**Cer 42:0**

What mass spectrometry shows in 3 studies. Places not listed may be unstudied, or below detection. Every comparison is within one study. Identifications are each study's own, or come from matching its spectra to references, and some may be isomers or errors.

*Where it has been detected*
lung airways (Mus musculus) | 2 studies
heart (Mus musculus) | 1 study

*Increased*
hearts of mice | R92W-TnT mutant vs control | 3.3× (n=8)
microdissected lung airways of adult male BALB/c mice | house dust mite sensitization vs saline, filtered air | 1.6× (n=8)